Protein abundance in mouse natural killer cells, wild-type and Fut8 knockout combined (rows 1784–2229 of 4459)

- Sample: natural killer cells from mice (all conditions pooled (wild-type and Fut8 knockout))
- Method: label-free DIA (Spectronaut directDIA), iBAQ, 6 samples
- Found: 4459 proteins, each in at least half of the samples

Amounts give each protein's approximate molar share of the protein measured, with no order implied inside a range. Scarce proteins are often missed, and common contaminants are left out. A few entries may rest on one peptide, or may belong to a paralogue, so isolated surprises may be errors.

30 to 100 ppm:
- RIKEN cDNA 2210010C04 gene (2210010C04Rik)
- Aladin (Aaas)
- ATP-dependent translocase ABCB1 (Abcb1b)
- ATP-binding cassette sub-family D member 1 (Abcd1)
- Lysophosphatidylserine lipase ABHD12 (Abhd12)
- Protein Abitram (Abitram)
- Short/branched chain specific acyl-CoA dehydrogenase, mitochondrial (Acadsb)
- Acyl-coenzyme A thioesterase 2, mitochondrial (Acot2)
- Acyl-coenzyme A thioesterase 8 (Acot8)
- Disintegrin and metalloproteinase domain-containing protein 10 (Adam10)
- 2-aminoethanethiol dioxygenase (Ado)
- S-adenosylhomocysteine hydrolase-like protein 1 (Ahcyl1)
- Alpha-1,3/1,6-mannosyltransferase ALG2 (Alg2)
- Ankyrin repeat domain-containing protein 13A (Ankrd13a)
- AP-1 complex subunit gamma-like 2 (Ap1g2)
- AP-3 complex subunit mu-1 (Ap3m1)
- Gamma-secretase subunit APH-1A (Aph1a)
- Methylthioribulose-1-phosphate dehydratase (Apip)
- DCC-interacting protein 13-alpha (Appl1)
- Rho GTPase-activating protein 18 (Arhgap18)
- Armadillo repeat-containing protein 10 (Armc10)
- Histone chaperone ASF1B (Asf1b)
- Outer mitochondrial transmembrane helix translocase (Atad1)
- Endoplasmic reticulum transmembrane helix translocase (Atp13a1)
- Sarcoplasmic/endoplasmic reticulum calcium ATPase 1 (Atp2a1)
- V-type proton ATPase subunit C 1 (Atp6v1c1)
- BRISC and BRCA1-A complex member 1 (Babam1)
- BRISC and BRCA1-A complex member 2 (Babam2)
- Tyrosine-protein kinase BAZ1B (Baz1b)
- B-cell receptor-associated protein 29 (Bcap29)
- BRCA2 and CDKN1A-interacting protein (Bccip)
- Bcl-2-associated transcription factor 1 (Bclaf1)
- Lys-63-specific deubiquitinase BRCC36 (Brcc3)
- BRO1 domain-containing protein BROX (Brox)
- Bystin (Bysl)
- Calpain-5 (Capn5)
- Caprin-1 (Caprin1)
- Caspase recruitment domain-containing protein 11 (Card11)
- 3-oxoacyl-[acyl-carrier-protein] reductase (Cbr4)
- Coiled-coil domain-containing protein 22 (Ccdc22)
- Coiled-coil domain-containing protein 25 (Ccdc25)
- Coiled-coil domain-containing protein 6 (Ccdc6)
- C-C motif chemokine 4 (Ccl4)
- C-C motif chemokine 5 (Ccl5)
- CD2 antigen cytoplasmic tail-binding protein 2 (Cd2bp2)
- Anaphase-promoting complex subunit CDC26 (Cdc26)
- Parafibromin (Cdc73)
- Cyclin-dependent kinase 2 (Cdk2)
- CDK5 regulatory subunit-associated protein 3 (Cdk5rap3)
- Cyclin-dependent kinase inhibitor 1B (Cdkn1b)
- Charged multivesicular body protein 1a (Chmp1a)
- Anamorsin (Ciapin1)
- C-Maf-inducing protein (Cmip)
- CKLF-like MARVEL transmembrane domain-containing protein 6 (Cmtm6)
- CCR4-NOT transcription complex subunit 1 (Cnot1)
- CCR4-NOT transcription complex subunit 3 (Cnot3)
- CCR4-NOT transcription complex subunit 9 (Cnot9)
- Protein canopy homolog 4 (Cnpy4)
- Cytochrome c oxidase assembly factor 3 homolog, mitochondrial (Coa3)
- COMM domain-containing protein 2 (Commd2)
- COMM domain-containing protein 3 (Commd3)
- COP9 signalosome complex subunit 7b (Cops7b)
- Cleavage and polyadenylation specificity factor subunit 2 (Cpsf2)
- Carnitine O-palmitoyltransferase 1, liver isoform (Cpt1a)
- Adapter molecule crk (Crk)
- Cystatin-C (Cst3)
- Cleavage stimulation factor subunit 3 (Cstf3)
- Transcriptional repressor CTCF (Ctcf)
- Spliceosome-associated protein CWC15 homolog (Cwc15)
- Cytohesin-4 (Cyth4)
- Lipoamide acyltransferase component of branched-chain alpha-keto acid dehydrogenase complex, mitochondrial (Dbt)
- DDB1- and CUL4-associated factor 8 (Dcaf8)
- L-xylulose reductase (Dcxr)
- DENN/MADD domain-containing 4A (Dennd4a)
- DENN domain-containing protein 4C (Dennd4c)
- Dehydrogenase/reductase SDR family member 4 (Dhrs4)
- Diablo IAP-binding mitochondrial protein (Diablo)
- Dimethyladenosine transferase (Dimt1)
- Exosome complex exonuclease RRP44 (Dis3)
- DnaJ heat shock protein family (Hsp40) member C13 (Dnajc13)
- Desmocollin-2 (Dsc2)
- D-aminoacyl-tRNA deacylase 1 (Dtd1)
- D-aminoacyl-tRNA deacylase 2 (Dtd2)
- Dynein light chain Tctex-type 1 (Dynlt1)
- Enhancer of mRNA-decapping protein 4 (Edc4)
- Translation initiation factor eIF2B subunit beta (Eif2b2)
- Translation initiation factor eIF2B subunit epsilon (Eif2b5)
- Zinc phosphodiesterase ELAC protein 2 (Elac2)
- Transcription elongation factor 1 homolog (Elof1)
- Very long chain fatty acid elongase 1 (Elovl1)
- Elongator complex protein 1 (Elp1)
- Enolase-phosphatase E1 (Enoph1)
- Epidermal growth factor receptor substrate 15-like 1 (Eps15l1)
- GTPase Era, mitochondrial (Eral1)
- Electron transfer flavoprotein-ubiquinone oxidoreductase, mitochondrial (Etfdh)
- Protein EVI2A (Evi2a)
- Protein EVI2B (Evi2b)
- Exocyst complex component 3 (Exoc3)
- Exocyst complex component 4 (Exoc4)
- Exosome complex component 10 (Exosc10)
- Exosome complex component RRP40 (Exosc3)
- Exosome complex component RRP46 (Exosc5)
- Exosome complex exonuclease RRP42 (Exosc7)
- Exosome complex component RRP45 (Exosc9)
- FAS-associated factor 1 (Faf1)
- Protein FAM114A2 (Fam114a2)
- Protein FAM136A (Fam136a)
- Protein FAM50A (Fam50a)
- Protein FAM98A (Fam98a)
- Protein farnesyltransferase/geranylgeranyltransferase type-1 subunit alpha (Fnta)
- pre-rRNA 2'-O-ribose RNA methyltransferase FTSJ3 (Ftsj3)
- FXYD domain-containing ion transport regulator 5 (Fxyd5)
- UDP-glucose 4-epimerase (Gale)
- GTPase-activating protein and VPS9 domain-containing protein 1 (Gapvd1)
- Guanylate-binding protein 2 (Gbp2)
- Elongation factor G, mitochondrial (Gfm1)
- Gamma-glutamyl hydrolase (Ggh)
- GTPase IMAP family member 1 (Gimap1)
- Glioma pathogenesis-related protein 1 (Glipr1)
- Glomulin (Glmn)
- Glycolipid transfer protein (Gltp)
- Predicted gene 21992 (Gm21992)
- GEM-interacting protein (Gmip)
- Guanine nucleotide-binding protein subunit alpha-13 (Gna13)
- Guanine nucleotide-binding protein-like 1 (Gnl1)
- Guanine nucleotide-binding protein-like 3 (Gnl3)
- Glucosamine-6-phosphate deaminase 2 (Gnpda2)
- Glutathione synthetase (Gss)
- Hyaluronan synthase 1 (Has1)
- Holocytochrome c-type synthase (Hccs)
- 5'-deoxynucleotidase HDDC2 (Hddc2)
- Haloacid dehalogenase-like hydrolase domain-containing protein 2 (Hdhd2)
- Heparan-alpha-glucosaminide N-acetyltransferase (Hgsnat)
- 3-hydroxyisobutyryl-CoA hydrolase, mitochondrial (Hibch)
- Huntingtin-interacting protein 1-related protein (Hip1r)
- Hydroxymethylglutaryl-CoA lyase, mitochondrial (Hmgcl)
- High mobility group nucleosome-binding domain-containing protein 5 (Hmgn5)
- Heterogeneous nuclear ribonucleoprotein L-like (Hnrnpll)
- Histone PARylation factor 1 (Hpf1)
- Iron-sulfur cluster co-chaperone protein HscB (Hscb)
- 3-keto-steroid reductase/17-beta-hydroxysteroid dehydrogenase 7 (Hsd17b7)
- Serine protease HTRA2, mitochondrial (Htra2)
- Isocitrate dehydrogenase [NADP], mitochondrial (Idh2)
- Gamma-interferon-inducible lysosomal thiol reductase (Ifi30)
- Zinc finger protein Aiolos (Ikzf3)
- 2-hydroxyacyl-CoA lyase 2 (Ilvbl)
- U3 small nucleolar ribonucleoprotein protein IMP4 (Imp4)
- Ras GTPase-activating-like protein IQGAP2 (Iqgap2)
- Interferon regulatory factor 3 (Irf3)
- IST1 homolog (Ist1)
- E3 ubiquitin-protein ligase Itchy (Itch)
- Killer cell lectin-like receptor subfamily G member 1 (Klrg1)
- Importin subunit alpha-4 (Kpna3)
- Importin subunit alpha-7 (Kpna6)
- KRR1 small subunit processome component homolog (Krr1)
- Ragulator complex protein LAMTOR5 (Lamtor5)
- Linker for activation of T-cells family member 2 (Lat2)
- Mitochondrial proton/calcium exchanger protein (Letm1)
- Lysophospholipid acyltransferase LPCAT4 (Lpcat4)
- Lymphocyte antigen 6C2 (Ly6c2)
- Cell growth-regulating nucleolar protein (Lyar)
- Protein MAK16 homolog (Mak16)
- Beta-mannosidase (Manba)
- Microtubule-associated protein 1S (Map1s)
- MAP kinase-activated protein kinase 2 (Mapkapk2)
- Mini-chromosome maintenance complex-binding protein (Mcmbp)
- Migration and invasion enhancer 1 (Mien1)
- Mortality factor 4-like protein 1 (Morf4l1)
- Double-strand break repair protein MRE11 (Mre11)
- MORF4 family-associated protein 1 (Mrfap1)
- Large ribosomal subunit protein uL14m (Mrpl14)
- Large ribosomal subunit protein bL21m (Mrpl21)
- Large ribosomal subunit protein uL22m (Mrpl22)
- Large ribosomal subunit protein mL37 (Mrpl37)
- Large ribosomal subunit protein mL39 (Mrpl39)
- Large ribosomal subunit protein mL41 (Mrpl41)
- Large ribosomal subunit protein mL50 (Mrpl50)
- Large ribosomal subunit protein mL53 (Mrpl53)
- Large ribosomal subunit protein bL9m (Mrpl9)
- Small ribosomal subunit protein mS40 (Mrps18b)
- Small ribosomal subunit protein mS27 (Mrps27)
- Small ribosomal subunit protein bS1m (Mrps28)
- Large ribosomal subunit protein mL65 (Mrps30)
- Small ribosomal subunit protein uS7m (Mrps7)
- Small ribosomal subunit protein uS9m (Mrps9)
- DNA mismatch repair protein Msh2 (Msh2)
- DNA mismatch repair protein Msh6 (Msh6)
- Cytochrome c oxidase subunit 3 (mt-Co3)
- Bifunctional methylenetetrahydrofolate dehydrogenase/cyclohydrolase, mitochondrial (Mthfd2)
- NADH-ubiquinone oxidoreductase chain 1 (Mtnd1)
- c-Myc-binding protein (Mycbp)
- Myeloid differentiation primary response protein MyD88 (Myd88)
- Myelin expression factor 2 (Myef2)
- Alpha-N-acetylgalactosaminidase (Naga)
- Arylamine N-acetyltransferase 2 (Nat2)
- Neutrophil cytosol factor 4 (Ncf4)
- Complex I-9kD (Ndufv3)
- Protein NipSnap homolog 1 (Nipsnap1)
- Omega-amidase NIT2 (Nit2)
- Nucleoside diphosphate kinase 3 (Nme3)
- Nucleolar complex protein 2 homolog (Noc2l)
- Nucleolar protein 9 (Nop9)
- Nitric oxide synthase-interacting protein (Nosip)
- Probable aminopeptidase NPEPL1 (Npepl1)
- Neuroplastin (Nptn)
- Protein N-terminal asparagine amidohydrolase (Ntan1)
- NudC domain-containing protein 1 (Nudcd1)
- Nuclear pore complex protein Nup107 (Nup107)
- Nuclear pore complex protein Nup133 (Nup133)
- Nuclear pore complex protein Nup153 (Nup153)
- Nucleoporin Nup37 (Nup37)
- Nuclear pore complex protein Nup85 (Nup85)
- Nuclear pore complex protein Nup88 (Nup88)
- Protein O-GlcNAcase (Oga)
- UDP-N-acetylglucosamine--peptide N-acetylglucosaminyltransferase 110 kDa subunit (Ogt)
- ORM1-like protein 2 (Ormdl2)
- Oxysterol-binding protein 1 (Osbp)
- Phosphofurin acidic cluster sorting protein 1 (Pacs1)
- Protein PALS2 (Pals2)
- Propionyl-CoA carboxylase alpha chain, mitochondrial (Pcca)
- Propionyl-CoA carboxylase beta chain, mitochondrial (Pccb)
- Protein RRP5 homolog (Pdcd11)
- 2',5'-phosphodiesterase 12 (Pde12)
- [Pyruvate dehydrogenase (acetyl-transferring)] kinase isozyme 3, mitochondrial (Pdk3)
- PDZ and LIM domain protein 5 (Pdlim5)
- Pyridoxal-dependent decarboxylase domain-containing protein 1 (Pdxdc1)
- Protein pelota homolog (Pelo)
- Peptidoglycan recognition protein 1 (Pglyrp1)
- Phosphoinositide 3-kinase regulatory subunit 4 (Pik3r4)
- Cytoplasmic phosphatidylinositol transfer protein 1 (Pitpnc1)
- Putative phospholipase B-like 2 (Plbd2)
- Mitochondrial-processing peptidase subunit alpha (Pmpca)
- Mitochondrial-processing peptidase subunit beta (Pmpcb)
- Pyridoxine-5'-phosphate oxidase (Pnpo)
- DNA polymerase delta subunit 2 (Pold2)
- DNA-directed RNA polymerases I and III subunit RPAC1 (Polr1c)
- DNA-directed RNA polymerases I, II, and III subunit RPABC3 (Polr2h)
- DNA-directed RNA polymerases I, II, and III subunit RPABC5 (Polr2l)
- Amidophosphoribosyltransferase (Ppat)
- Peptidyl-prolyl cis-trans isomerase F, mitochondrial (Ppif)
- Peptidyl-prolyl cis-trans isomerase G (Ppig)
- Peptidyl-prolyl cis-trans isomerase-like 3 (Ppil3)
- Peptidyl-prolyl cis-trans isomerase-like 4 (Ppil4)
- Protein phosphatase 1A (Ppm1a)
- Protein phosphatase 1F (Ppm1f)
- Neurabin-2 (Ppp1r9b)
- Peptidylprolyl isomerase domain and WD repeat-containing protein 1 (Ppwd1)
- Protein kinase C theta type (Prkcq)
- Interferon-inducible double-stranded RNA-dependent protein kinase activator A (Prkra)
- Serine/threonine-protein kinase PRP4 homolog (Prp4k)
- U4/U6 small nuclear ribonucleoprotein Prp3 (Prpf3)
- U4/U6 small nuclear ribonucleoprotein Prp4 (Prpf4)
- Exopolyphosphatase PRUNE1 (Prune1)
- PH and SEC7 domain-containing protein 4 (Psd4)
- Proteasome assembly chaperone 1 (Psmg1)
- Small ribosomal subunit protein mS39 (Ptcd3)
- Tyrosine-protein phosphatase non-receptor type 2 (Ptpn2)
- 6-pyruvoyl tetrahydrobiopterin synthase (Pts)
- Ras-related protein Rab-19 (Rab19)
- Ras-related protein Rab-35 (Rab35)
- Prenylated Rab acceptor protein 1 (Rabac1)
- E3 SUMO-protein ligase RanBP2 (Ranbp2)
- Ras-related protein Rap-2b (Rap2b)
- Ras-related protein Rap-2c (Rap2c)
- Ras GTPase-activating protein 3 (Rasa3)
- RNA-binding protein 12 (Rbm12)
- Pre-mRNA-splicing factor RBM22 (Rbm22)
- RNA-binding motif, single-stranded-interacting protein 1 (Rbms1)
- Reticulocalbin-1 (Rcn1)
- Oligoribonuclease, mitochondrial (Rexo2)
- Riboflavin kinase (Rfk)
- Regulator of G-protein signaling 3 (Rgs3)
- Ras and Rab interactor 3 (Rin3)
- Ribonuclease H2 subunit B (Rnaseh2b)
- E3 ubiquitin-protein ligase RNF126 (Rnf126)
- E3 ubiquitin-protein ligase RNF13 (Rnf13)
- Reactive oxygen species modulator 1 (Romo1)
- U3 small nucleolar RNA-interacting protein 2 (Rrp9)
- Ribosome biogenesis regulatory protein homolog (Rrs1)
- Reticulon-3 (Rtn3)
- Secretory carrier-associated membrane protein 4 (Scamp4)
- 45 kDa calcium-binding protein (Sdf4)
- Nucleoporin SEH1 (Seh1l)
- SH2 domain-containing protein 1B2 (Sh2d1b2)
- Single Ig IL-1-related receptor (Sigirr)
- Superkiller complex protein 2 (Skic2)
- Src-like-adapter 2 (Sla2)
- Monocarboxylate transporter 4 (Slc16a3)
- Sodium-dependent phosphate transporter 1 (Slc20a1)
- Peroxisomal membrane protein PMP34 (Slc25a17)
- Mitochondrial carnitine/acylcarnitine carrier protein (Slc25a20)
- Equilibrative nucleoside transporter 1 (Slc29a1)
- Zinc transporter 7 (Slc30a7)
- SRA stem-loop-interacting RNA-binding protein, mitochondrial (Slirp)
- SAFB-like transcription modulator (Sltm)
- Ribosome biogenesis protein SLX9 homolog (Slx9)
- SWI/SNF-related matrix-associated actin-dependent regulator of chromatin subfamily B member 1 (Smarcb1)
- SWI/SNF-related matrix-associated actin-dependent regulator of chromatin subfamily D member 2 (Smarcd2)
- SWI/SNF-related matrix-associated actin-dependent regulator of chromatin subfamily E member 1 (Smarce1)
- Spermine synthase (Sms)
- SNARE-associated protein Snapin (Snapin)
- U4/U6.U5 small nuclear ribonucleoprotein 27 kDa protein (Snrnp27)
- Protein SON (Son)
- SRSF protein kinase 1 (Srpk1)
- Signal recognition particle receptor subunit alpha (Srpra)
- StAR-related lipid transfer protein 4 (Stard4)
- Serine/threonine-protein kinase 10 (Stk10)
- Serine/threonine-protein kinase 38 (Stk38)
- Syntaxin-12 (Stx12)
- Synaptophysin-like protein (Sypl)
- Tubulin-specific chaperone D (Tbcd)
- Serine/threonine-protein kinase TBK1 (Tbk1)
- Transducin beta-like protein 3 (Tbl3)
- FAST kinase domain-containing protein 4 (Tbrg4)
- Transforming growth factor beta-1 proprotein (Tgfb1)
- Transmembrane protein 115 (Tmem115)
- Transmembrane protein 126A (Tmem126a)
- Transmembrane protein 160 (Tmem160)
- Cell cycle control protein 50A (Tmem30a)
- Thioredoxin-related transmembrane protein 4 (Tmx4)
- Tumor necrosis factor alpha-induced protein 8 (Tnfaip8)
- Transportin-3 (Tnpo3)
- Mitochondrial import receptor subunit TOM22 homolog (Tomm22)
- Tripeptidyl-peptidase 1 (Tpp1)
- Tumor protein p63-regulated gene 1-like protein (Tprg1l)
- EKC/KEOPS complex subunit Tprkb (Tprkb)
- Trafficking protein particle complex subunit 1 (Trappc1)
- Trafficking protein particle complex subunit 2-like protein (Trappc2l)
- Tripartite motif-containing protein 14 (Trim14)
- E3 ubiquitin/ISG15 ligase TRIM25 (Trim25)
- TSC22 domain family protein 4 (Tsc22d4)
- Tetraspanin-13 (Tspan13)
- Tetratricopeptide repeat protein 1 (Ttc1)
- Tetratricopeptide repeat protein 38 (Ttc38)
- Tetratricopeptide repeat protein 9C (Ttc9c)
- Twinfilin-1 (Twf1)
- Thioredoxin-like protein 4A (Txnl4a)
- NEDD8-activating enzyme E1 catalytic subunit (Uba3)
- Ubiquitin-conjugating enzyme E2 D1 (Ube2d1)
- Ubiquitin-protein ligase E3A (Ube3a)
- Ubiquitin-like protein 3 (Ubl3)
- E3 UFM1-protein ligase 1 (Ufl1)
- Ubiquitin carboxyl-terminal hydrolase 15 (Usp15)
- Vacuolar ATPase assembly protein VMA22 (Vma22)
- WASH complex subunit 1 (Washc1)
- WW domain-binding protein 11 (Wbp11)
- Ribosome biogenesis protein WDR12 (Wdr12)
- WD repeat-containing protein 43 (Wdr43)
- Serine/threonine-protein kinase WNK1 (Wnk1)
- Protein YIF1B (Yif1b)
- Protein YIPF4 (Yipf4)
- YTH domain-containing family protein 2 (Ythdf2)
- Zinc finger protein 593 (Znf593)

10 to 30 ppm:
- Prostatic acid phosphatase (Acp3)
- Arf-GAP with GTPase, ANK repeat and PH domain-containing protein 2 (Agap2)
- Delta-1-pyrroline-5-carboxylate dehydrogenase, mitochondrial (Aldh4a1)
- Alpha-aminoadipic semialdehyde dehydrogenase (Aldh7a1)
- ADP-ribosylation factor-like protein 8B (Arl8b)
- Cysteine protease (Atg4b)
- Bcl-2-binding component 3 (Bbc3)
- Bcl-2-like protein 13 (Bcl2l13)
- UPF0696 protein C11orf68 homolog (Bles03)
- E3 ubiquitin-protein ligase CBL (Cblb)
- Coiled-coil domain-containing protein 134 (Ccdc134)
- Cyclin-dependent kinase 9 (Cdk9)
- Mitochondrial intermembrane space import and assembly protein 40 (Chchd4)
- Charged multivesicular body protein 3 (Chmp3)
- Probable cytosolic iron-sulfur protein assembly protein CIAO1 (Ciao1)
- CAP-Gly domain-containing linker protein 1 (Clip1)
- CCR4-NOT transcription complex subunit 2 (Cnot2)
- Cleavage and polyadenylation specificity factor subunit 3 (Cpsf3)
- Cleavage and polyadenylation specificity factor subunit 7 (Cpsf7)
- Carnitine O-palmitoyltransferase 2, mitochondrial (Cpt2)
- Cullin-2 (Cul2)
- Spliceosome-associated protein CWC27 homolog (Cwc27)
- Cytochrome P450 20A1 (Cyp20a1)
- Dynactin subunit 4 (Dctn4)
- FGFR1 oncogene partner 2 homolog (Fgfr1op2)
- Four and a half LIM domains protein 2 (Fhl2)
- N-acetylgalactosamine-6-sulfatase (Galns)
- Golgi membrane protein 1 (Golm1)
- GPI-anchor transamidase component GPAA1 (Gpaa1)
- Histocompatibility 2, Q region locus 4 (H2-Q4)
- HCLS1-binding protein 3 (Hs1bp3)
- Antiviral innate immune response effector IFIT1 (Ifit1)
- Killer cell lectin-like receptor subfamily B member 1B allele B (Klrb1b)
- Endoplasmic reticulum junction formation protein lunapark (Lnpk)
- Proliferation marker protein Ki-67 (Mki67)
- Large ribosomal subunit protein bL17m (Mrpl17)
- Large ribosomal subunit protein uL30m (Mrpl30)
- Large ribosomal subunit protein mL44 (Mrpl44)
- Large ribosomal subunit protein mL45 (Mrpl45)
- Small ribosomal subunit protein bS16m (Mrps16)
- Small ribosomal subunit protein mS22 (Mrps22)
- Ribosome-recycling factor, mitochondrial (Mrrf)
- Nuclear receptor coactivator 5 (Ncoa5)
- Serine/threonine-protein kinase Nek9 (Nek9)
- Negative elongation factor A (Nelfa)
- Neurolysin, mitochondrial (Nln)
- Nucleolar complex protein 4 homolog (Noc4l)
- U3 small nucleolar RNA-associated protein NOL7 (Nol7)
- Ribosyldihydronicotinamide dehydrogenase [quinone] (Nqo2)
- Nurim (Nrm)
- Diphosphoinositol polyphosphate phosphohydrolase 2 (Nudt4)
- ADP-ribose pyrophosphatase, mitochondrial (Nudt9)
- Nuclear pore complex protein Nup160 (Nup160)
- Dynamin-like GTPase OPA1, mitochondrial (Opa1)
- Protein OS-9 (Os9)
- Phosphoprotein associated with glycosphingolipid-enriched microdomains 1 (Pag1)
- PCNA-associated factor (Pclaf)
- Prenylcysteine oxidase 1-like (Pcyox1l)
- Sister chromatid cohesion protein PDS5 homolog B (Pds5b)
- Serum paraoxonase/arylesterase 2 (Pon2)
- PRA1 family protein 2 (Praf2)
- Phosphatidylinositol 3,4,5-trisphosphate-dependent Rac exchanger 1 protein (Prex1)
- Putative peptidyl-tRNA hydrolase PTRHD1 (Ptrhd1)
- Pseudouridylate synthase 7 homolog (Pus7)
- Periodic tryptophan protein 1 homolog (Pwp1)
- RNA-binding protein 15 (Rbm15)
- Rho-associated protein kinase 1 (Rock1)
- RRP12-like protein (Rrp12)
- Sec24-related gene family, member B (S. cerevisiae) (Sec24b)
- Sigma non-opioid intracellular receptor 1 (Sigmar1)
- Paired amphipathic helix protein Sin3a (Sin3a)
- Monocarboxylate transporter 1 (Slc16a1)
- Survival of motor neuron-related-splicing factor 30 (Smndc1)
- C-Jun-amino-terminal kinase-interacting protein 4 (Spag9)
- Transcription elongation factor SPT6 (Supt6h)
- Synapse-associated protein 1 (Syap1)
- Tyrosine-protein kinase SYK (Syk)
- Symplekin (Sympk)
- TGF-beta-activated kinase 1 and MAP3K7-binding protein 2 (Tab2)
- TAF15 RNA polymerase II, TATA box binding protein (TBP)-associated factor (Taf15)
- Serine/threonine-protein kinase TAO3 (Taok3)
- TBC1 domain family member 17 (Tbc1d17)
- Transducin beta-like protein 2 (Tbl2)
- tRNA (guanine(6)-N(2))-methyltransferase THUMP3 (Thumpd3)
- Thymidine kinase, cytosolic (Tk1)
- Target of EGR1 protein 1 (Toe1)
- Translocating chain-associated membrane protein 1 (Tram1)
- Ubiquitin-like modifier-activating enzyme 7 (Uba7)
- UBX domain-containing protein 7 (Ubxn7)
- U3 small nucleolar RNA-associated protein 15 homolog (Utp15)
- U3 small nucleolar RNA-associated protein 18 homolog (Utp18)
- Protein VAC14 homolog (Vac14)
- Exportin-5 (Xpo5)